Synaptotagmin-13 (Syt13) in Mus musculus [Q9EQT6]

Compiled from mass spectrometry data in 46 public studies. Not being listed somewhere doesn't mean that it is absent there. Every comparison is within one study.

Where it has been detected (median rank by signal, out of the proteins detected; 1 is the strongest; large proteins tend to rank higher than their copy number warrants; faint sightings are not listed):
- pancreatic islets | #1100 of 5700 (6 studies, 760 to 1600)
- MIN6 cells | #2800 of 8300 (1 study)
- C2C12 cells | #3000 of 6100 (2 studies)
- dentate gyrus | #2800 of 4700 (1 study)
- cerebral cortex | #3700 of 7200 (3 studies, 3100 to 5800)
- hippocampus | #3700 of 6600 (14 studies, middle half 3000 to 4200)
- hypothalamus | #4000 of 7100 (3 studies, 3400 to 4600)
- brain | #4000 of 6800 (10 studies, middle half 3200 to 4600)
- primary neurons | #4800 of 9200 (1 study)
- striatum | #4600 of 7700 (2 studies, 3200 to 5900)
- cortex | #4300 of 6700 (1 study)
- subcutaneous white adipose tissue | #4100 of 6100 (1 study)
- thalamus | #5200 of 8800 (1 study)
- large intestine | #5100 of 7300 (1 study)
- hippocampal neurons | #5600 of 8000 (1 study)
- cortical neurons | #5900 of 8600 (1 study)

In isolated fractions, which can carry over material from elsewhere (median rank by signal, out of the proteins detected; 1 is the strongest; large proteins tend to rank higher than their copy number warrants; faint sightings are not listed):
- MIN6 cells, extracellular vesicles | #210 of 1100 (1 study)

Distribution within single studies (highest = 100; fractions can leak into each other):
- hippocampus 100, cerebral cortex 84, cerebellum 50
- subcutaneous white adipose tissue 100, large intestine 48, brain 32
- hippocampus 100, septum 95, striatum 88, tectum 87, down to cerebellum 39

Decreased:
- pancreatic islets of female mice | beta-cell Vps41 knockout vs floxed control | 1.7x (n=3)

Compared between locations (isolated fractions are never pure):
- Mus musculus | cerebellum vs frontal cortex | 2.1x lower (n=8)
- Mus musculus | cranial vs spinal motor neurons, both untreated at 0 h | 1.9x higher (n=2)